## FTO (Alpha-ketoglutarate-dependent dioxygenase FTO), Homo sapiens (entries 1 to 226 of 680)

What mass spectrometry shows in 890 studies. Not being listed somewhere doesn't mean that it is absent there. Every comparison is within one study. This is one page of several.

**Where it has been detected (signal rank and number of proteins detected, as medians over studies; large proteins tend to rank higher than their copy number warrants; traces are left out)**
- diffuse intrinsic pontine glioma cells | #93 of 2600 (1 study)
- LGG275 astrocytoma cells | #190 of 5300 (1 study)
- femoral artery | #260 of 3600 (1 study)
- iPSC-derived neuronal cells | #520 of 7600 (1 study)
- cervical squamous cell carcinoma cells | #480 of 6300 (1 study)
- KCNR cells | #620 of 8700 (1 study)
- MAST109 cells | #680 of 8700 (1 study)
- blastocyst | #590 of 5800 (1 study)
- Mast97 cells | #740 of 8700 (1 study)
- mammary xenograft tumor (Homo sapiens with Mus musculus) | #870 of 8100 (1 study)
- RC-K8 cells | #890 of 7800 (1 study)
- dermal interstitial fluid | #360 of 1300 (1 study)
- JJN-3 cells | #960 of 8400 (1 study)
- A549-hACE2 cells | #900 of 6700 (1 study)
- cytotrophoblast progenitor cells | #600 of 2900 (1 study)
- A549-hACE2 cells (Homo sapiens with Severe acute respiratory syndrome coronavirus 2) | #930 of 6700 (1 study)
- fibroblasts (Homo sapiens with Human betaherpesvirus 5) | #1000 of 6900 (1 study)
- neurons | #960 of 5800 (1 study)
- differentiated neural progenitor cells | #980 of 5900 (1 study)
- PeTa cells | #790 of 3700 (1 study)
- HFFF-TERT fibroblasts (Homo sapiens with human cytomegalovirus) | #1000 of 5800 (1 study)
- fibroblasts (Homo sapiens with Murine respirovirus) | #1100 of 7300 (1 study)
- iPSC-derived midbrain progenitor cells | #1100 of 6700 (1 study)
- iPSC-derived retinal pigment epithelium | #1200 of 7600 (1 study)
- medulloblastoma | #1200 of 7700 (2 studies, 1000 to 1500)
- SU-DIPGXIII cells | #720 of 2600 (1 study)
- Ewing sarcoma xenograft tumors (Homo sapiens with Mus musculus) | #1100 of 5600 (1 study)
- lentoid bodies | #1300 of 8700 (1 study)
- HEK293T cells (Homo sapiens with Severe acute respiratory syndrome coronavirus 2) | #1100 of 5200 (1 study)
- SNU-C5 cells (Homo sapiens with Escherichia coli) | #1400 of 9100 (1 study)
- 1BR3-hTERT cells | #1300 of 7400 (1 study)
- MKL-1 cells (Homo sapiens with Merkel cell polyomavirus) | #930 of 3900 (1 study)
- SNU-C5 cells | #1400 of 8000 (1 study)
- articular chondrocytes | #1300 of 7200 (1 study)
- HFFF-TERT fibroblasts | #1300 of 6900 (2 studies, 1200 to 1400)
- double-positive cells | #1200 of 5800 (1 study)
- HFFF-TERT fibroblasts (Homo sapiens with Vaccinia virus) | #1300 of 6900 (2 studies, 1200 to 1400)
- A-498 cells | #1300 of 7400 (1 study)
- WaGa cells (Homo sapiens with Merkel cell polyomavirus) | #1000 of 4200 (1 study)
- Merkel cell carcinoma xenograft tumor (Homo sapiens with Mus musculus) | #1600 of 11000 (1 study)
- iPSC-derived neural cells | #1500 of 8300 (1 study)
- U251 cells | #1200 of 5400 (3 studies, 960 to 1300)
- NALM-6 cells | #1500 of 8100 (1 study)
- medulloblastoma tumor | #1500 of 8300 (1 study)
- neural progenitor cells | #1300 of 5700 (5 studies, 930 to 2500)
- pancreatic neuroendocrine neoplasm | #1500 of 7000 (1 study)
- OCI-Ly1 cells | #1600 of 7900 (1 study)
- cultured breast cell line | #1500 of 6900 (1 study)
- HMy2.C1R cells | #1600 of 7700 (1 study)
- synovial fibroblasts | #1400 of 6000 (1 study)
- cortical organoids | #1300 of 4900 (4 studies, 1100 to 1700)
- iPSC-derived cardiac cells | #1500 of 6800 (1 study)
- BT-549 cells | #1400 of 5900 (4 studies, 1300 to 2100)
- upper respiratory tract swabs (Homo sapiens with Severe acute respiratory syndrome coronavirus 2) | #640 of 1200 (1 study)
- MOLT-4 cells | #1400 of 5600 (2 studies, 1100 to 1600)
- lung microvascular endothelial cells | #1300 of 4600 (1 study)
- SaOS-2 cells | #1400 of 5400 (2 studies, 1000 to 1700)
- HEK293 Flp-In cells | #1700 of 8400 (1 study)
- hTERT RPE-1 cells | #1600 of 7100 (3 studies, 1500 to 2200)
- neuroblastoma cells | #1200 of 3800 (1 study)
- iPS cells | #1200 of 3800 (4 studies, 1100 to 4000)
- SCaBER cells | #1400 of 5400 (1 study)
- prostate tumor orthograft (Homo sapiens with Mus musculus) | #1000 of 3000 (1 study)
- bone marrow plasma cells | #1500 of 5900 (1 study)
- EBC-1 cells | #1300 of 5000 (2 studies, 850 to 1800)
- naive T cells | #1400 of 5400 (1 study)
- MEL202 R625G-DEG cells | #1700 of 7900 (1 study)
- U2OS cells | #1400 of 5200 (18 studies, middle half 1100 to 1900)
- GSC456 glioblastoma stem cells | #1600 of 7000 (1 study)
- colon submucosa/wall | #1100 of 3000 (1 study)
- AC16 cells (Homo sapiens with Severe acute respiratory syndrome coronavirus 2) | #1300 of 4400 (1 study)
- SH-SY5Y cells | #1700 of 7300 (14 studies, middle half 1400 to 2000)
- KBM-7 cells | #1700 of 7500 (1 study)
- Panc 10.05 cells | #1400 of 5500 (1 study)
- iPSC-derived astrocytes (Homo sapiens with JC polyomavirus) | #1700 of 7600 (1 study)
- HepAD38 cells | #1300 of 4400 (1 study)
- HaCaT cells (Homo sapiens with Human alphaherpesvirus 1) | #1500 of 5800 (1 study)
- 1321N1 cells | #2100 of 11000 (1 study)
- HFFF-TERT fibroblasts (Homo sapiens with Human betaherpesvirus 5) | #1700 of 7000 (2 studies, 1400 to 1900)
- iPSC-derived cortical neurons | #1500 of 5500 (2 studies, 1200 to 1800)
- A2780 cells | #1600 of 6100 (4 studies, 1000 to 2500)
- induced neurons | #1500 of 5900 (5 studies, 990 to 2000)
- fibroblasts (Homo sapiens with human cytomegalovirus) | #1600 of 6600 (1 study)
- iPSC-derived dopaminergic neurons | #1900 of 8800 (1 study)
- lymphoma cell lines | #2000 of 9100 (1 study)
- NCI-H929 cells | #1900 of 8500 (1 study)
- stem cell-derived cerebral organoids | #1500 of 5600 (1 study)
- dermal microvascular endothelial cells | #1700 of 6700 (2 studies, 1300 to 2100)
- SK-BR-3 cells | #1500 of 5600 (3 studies, 780 to 1600)
- Jurkat cells | #1600 of 6300 (16 studies, middle half 1500 to 2000)
- LM2 cells | #1800 of 7400 (1 study)
- iPSC-derived myoblasts | #1600 of 5700 (1 study)
- differentiated neurons | #1200 of 3200 (1 study)
- 293T cells (Homo sapiens with Severe acute respiratory syndrome coronavirus 2) | #1800 of 7600 (1 study)
- memory T cells | #1600 of 5500 (1 study)
- SUM159PT cells | #1600 of 5600 (5 studies, 1400 to 2100)
- NCI-H1975 cells | #1900 of 7900 (1 study)
- SiHa cells (Homo sapiens with Human papillomavirus type 16) | #1300 of 3900 (1 study)
- A549 cells (Homo sapiens with Human adenovirus C serotype 5) | #1600 of 5600 (1 study)
- KARPAS-45 cells | #1200 of 3400 (1 study)
- mobilized peripheral blood CD34+ cells | #1900 of 8300 (1 study)
- naive pluripotent stem cells | #1400 of 4300 (1 study)
- T-ALL cells | #1800 of 7500 (1 study)
- AC16 cells | #1700 of 6500 (2 studies, 1700 to 1800)
- Flp-In 293 cells | #1900 of 7700 (1 study)
- cancer cell lines | #1800 of 6900 (2 studies, 1600 to 2000)
- retinal pigment epithelium | #1800 of 7100 (1 study)
- BJ fibroblasts | #1100 of 2500 (1 study)
- NCI-H2030 cells | #1600 of 5600 (2 studies, 1500 to 1700)
- BLM cells | #1900 of 7700 (1 study)
- SK-MEL-147 cells | #1900 of 8000 (1 study)
- cerebral organoids | #1700 of 6100 (7 studies, 1300 to 2200)
- TEX cells | #1800 of 6800 (1 study)
- C3A cells | #1300 of 3400 (1 study)
- pancreatic duct-like organoids | #1600 of 5200 (2 studies, 1400 to 1800)
- LS1034 cells | #2000 of 7900 (1 study)
- T-REx-293 cells | #1900 of 7100 (2 studies, 1700 to 2000)
- astrocytes (Homo sapiens with Human immunodeficiency virus 1 with Severe acute respiratory syndrome coronavirus 2) | #1700 of 5600 (1 study)
- CD4+CCR6+ T cells | #1600 of 5000 (1 study)
- NCI-H660 cells | #2200 of 9500 (1 study)
- HepG2 cells | #1800 of 6400 (18 studies, middle half 1500 to 2400)
- JeKo-1 cells | #1700 of 5500 (1 study)
- U-87 MG cells | #2000 of 7900 (2 studies, 1500 to 2500)
- telencephalic organoids | #1700 of 5900 (1 study)
- SK-N-BE(2) cells (Homo sapiens with Human alphaherpesvirus 3) | #1700 of 5600 (1 study)
- cerebellum | #1400 of 3700 (5 studies, 360 to 1700)
- OECM-1 cells | #1800 of 6700 (1 study)
- ovarian clear cell carcinoma cells | #1800 of 6100 (1 study)
- kidney tubular epithelial cells | #2200 of 9200 (1 study)
- 22Rv1 cells | #1600 of 5100 (9 studies, middle half 1400 to 2400)
- Patu-T cells | #1200 of 2800 (1 study)
- U1 cells (Homo sapiens with Human immunodeficiency virus 1) | #1800 of 6400 (1 study)
- trophoblast stem cells | #1700 of 5200 (2 studies, 830 to 2500)
- iPSC-derived cardiomyocytes | #1800 of 6200 (5 studies, 1100 to 2900)
- hepatic progenitor cells | #1300 of 3400 (1 study)
- brain organoids (Homo sapiens with Oropouche virus) | #1700 of 5200 (1 study)
- SK-N-BE(2) cells | #1900 of 6600 (2 studies, 1600 to 2200)
- NCI-H1568 cells | #2000 of 7200 (1 study)
- embryonic stem cells | #2100 of 8100 (4 studies, 1500 to 2300)
- ARPE-19 cells | #1900 of 6600 (2 studies)
- HUVEC-CS cells | #1800 of 5900 (1 study)
- MD55A3 cells | #2000 of 7700 (1 study)
- choroid plexus organoids | #1900 of 6300 (1 study)
- pancreatic stellate cells | #1500 of 4200 (1 study)
- cholangiocytes | #2000 of 7500 (1 study)
- osteosarcoma cells | #2000 of 7100 (1 study)
- iPSC-derived neurons | #1900 of 6800 (6 studies, 920 to 2700)
- PL-21 cells | #1800 of 5700 (1 study)
- cardiac organoids | #1700 of 5200 (2 studies, 1100 to 2300)
- OVCAR-8 cells | #1900 of 6300 (2 studies, 1700 to 2000)
- T24 cells | #2100 of 7700 (2 studies, 1400 to 2800)
- NCI-H292 cells | #1900 of 6000 (1 study)
- BJ-5ta cells | #1900 of 6400 (1 study)
- QBI-293 cells | #2000 of 7000 (1 study)
- A673 cells | #1900 of 5900 (2 studies, 1600 to 2100)
- cancer-associated fibroblasts | #2000 of 6700 (2 studies, 1900 to 2100)
- neural stem cells | #2200 of 8400 (2 studies, 1700 to 2700)
- 293T cells | #1800 of 5400 (2 studies, 1700 to 1900)
- HaCaT cells | #2200 of 8400 (3 studies, 1600 to 3600)
- A549 cells (Homo sapiens with Influenza A virus) | #2100 of 7100 (4 studies, 1600 to 3000)
- midbrain organoids | #1600 of 4400 (2 studies, 1500 to 1700)
- intrahepatic cholangiocarcinoma cell lines | #1300 of 2700 (1 study)
- MelJuSo cells | #2000 of 6700 (1 study)
- glioma stem cells | #2100 of 7000 (3 studies, 1900 to 2200)
- stem cell-derived cardiomyocyte aggregates | #1500 of 4000 (1 study)
- hepatocyte-like cells | #1400 of 3300 (1 study)
- astrocytes (Homo sapiens with Severe acute respiratory syndrome coronavirus 2) | #1800 of 5600 (1 study)
- HL-60 cells | #1800 of 5500 (4 studies, 1700 to 3000)
- hematopoietic stem cells | #1500 of 3500 (1 study)
- iPSC-derived endothelial cells | #2000 of 6700 (1 study)
- lymphoblastoid cells | #1500 of 3600 (2 studies, 1100 to 1900)
- leukemic stem/progenitor cells | #2200 of 7800 (1 study)
- MDA-MB-468 cells | #2000 of 6200 (4 studies, 1900 to 2700)
- BE(2)-C cells | #1800 of 5400 (2 studies, 1600 to 2000)
- SUP-T1 cells | #1400 of 3100 (1 study)
- renal proximal tubular epithelial cells | #2200 of 7500 (1 study)
- renal proximal tubular epithelial cells (Homo sapiens with BK polyomavirus) | #2200 of 7500 (1 study)
- HAP1 cells | #2100 of 7100 (10 studies, middle half 1500 to 2400)
- H1299 cells | #2200 of 7300 (3 studies, 1700 to 3100)
- mesangial cells | #2100 of 6800 (1 study)
- BeWo b30 cells | #1600 of 4000 (1 study)
- BT40 cells | #1700 of 4600 (1 study)
- C-28/I2 cells | #1600 of 3800 (1 study)
- HEK293 cells | #2000 of 6000 (46 studies, middle half 1600 to 2400)
- HEK293T cells | #1900 of 5500 (41 studies, middle half 1500 to 2300)
- bone marrow mesenchymal stromal cells | #2000 of 5800 (1 study)
- SET-2 cells | #2000 of 5900 (1 study)
- LUHMES cells | #1800 of 4700 (2 studies, 1600 to 1900)
- adrenal medulla | #1300 of 2400 (1 study)
- iPSC-derived midbrain dopaminergic neurons | #2100 of 6800 (2 studies, 2000 to 2300)
- neuroepithelial stem cells | #1500 of 3200 (1 study)
- A549 cells | #2100 of 6300 (23 studies, middle half 1800 to 2700)
- placenta barrier model | #2200 of 7000 (1 study)
- SW1710 cells | #1300 of 2500 (1 study)
- RPMI-8226 cells | #2100 of 6200 (2 studies, 1800 to 2300)
- glioblastoma cells | #2100 of 6400 (5 studies, 530 to 2900)
- KG-1a cells | #2000 of 6000 (1 study)
- LNCaP cells | #2100 of 6100 (6 studies, 800 to 2600)
- bladder cancer cell lines | #1800 of 4900 (1 study)
- HCT116 cells | #2000 of 5700 (28 studies, middle half 1500 to 2500)
- A549-ACE2 cells | #2000 of 5700 (3 studies, 1700 to 2900)
- hESC-derived organoids | #2300 of 7200 (1 study)
- dermal lymphatic endothelial cells | #1800 of 4600 (1 study)
- LOUCY cells | #1600 of 3600 (1 study)
- LNCaP AI cells | #2200 of 6700 (1 study)
- K029A cells | #2200 of 6600 (1 study)
- brain microvascular endothelial cells | #1900 of 4900 (5 studies, 940 to 3300)
- LPS141 cells | #2200 of 6600 (1 study)
- HD-MB03 cells | #1800 of 4300 (2 studies, 1200 to 2300)
- LP-1 cells | #2500 of 8100 (1 study)
- pluripotent stem cell-derived neurons | #1700 of 4100 (1 study)
- AML cells | #2100 of 5800 (4 studies, 1900 to 3900)
- PEER cells | #1600 of 3400 (1 study)
- RPE1 cells | #2000 of 5100 (2 studies, 1600 to 2300)
- Huh7 cells (Homo sapiens with Severe acute respiratory syndrome coronavirus 2) | #2400 of 7600 (1 study)
- KM12L4a cells | #2100 of 5600 (1 study)
- IGROV1 cells | #2000 of 5200 (1 study)
- OCI cells | #1500 of 2900 (1 study)
- Huh7 cells | #2400 of 7600 (7 studies, 1900 to 2700)
- H9 embryonic stem cells | #1900 of 4600 (1 study)
- ALL-SIL cells | #1600 of 3300 (1 study)
- giant cell tumor of bone cells | #2300 of 7000 (1 study)
- MO3.13 cells | #1400 of 2600 (2 studies)
- OPM-2 cells | #2500 of 8100 (1 study)
- heart left ventricle | #2300 of 6800 (2 studies, 2100 to 2500)
- A375 cells | #2200 of 6000 (12 studies, middle half 1800 to 2600)